== SPIDR DNA repair-scaffolding protein in Homo sapiens ==

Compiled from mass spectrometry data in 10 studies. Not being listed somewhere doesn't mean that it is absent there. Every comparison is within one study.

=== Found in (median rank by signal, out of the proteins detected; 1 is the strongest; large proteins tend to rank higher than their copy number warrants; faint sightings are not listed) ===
  MDA-MB-231 cells | #5300 of 9400 (1 study)
  MM.1S cells | #5600 of 8300 (1 study)
  HCT116 cells | #6500 of 11000 (1 study)
  SK-MEL-28 cells | #6500 of 11000 (1 study)
  prostate cancer cells | #6400 of 9600 (1 study)
  embryoid bodies | #6500 of 9500 (1 study)
  iPSC-derived cardiomyocytes | #7100 of 11000 (1 study)
  MDA-MB-468 cells | #7300 of 11000 (1 study)
  Huh7 cells | #7600 of 11000 (1 study)

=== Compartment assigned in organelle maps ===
  nucleus | NCI-H1975 cells

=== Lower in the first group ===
  human HCT116 cells with auxin-inducible degron-tagged UPF1 | auxin-induced UPF1 depletion (24 h) vs DMSO | 2.1x (n=4)
  human SEM B-cell acute lymphoblastic leukemia cells carrying an auxin-inducible degron on CTCF | CTCF degradation by IAA (12 h) vs untreated | 1.5x (n=3)
  human SEM B-cell acute lymphoblastic leukemia cells carrying an auxin-inducible degron on CTCF | CTCF degradation by IAA (24 h) vs untreated | 1.6x (n=3)
  human SEM B-cell acute lymphoblastic leukemia cells carrying an auxin-inducible degron on CTCF | CTCF degradation by IAA (48 h) vs untreated | 1.9x (n=3)

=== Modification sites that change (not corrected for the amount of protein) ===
  S15 phosphorylation (Q14159): human BL-2 Burkitt lymphoma cells | 30 min anti-IgM stimulation vs unstimulated, both with DMSO solvent | 1.6x higher (n=2)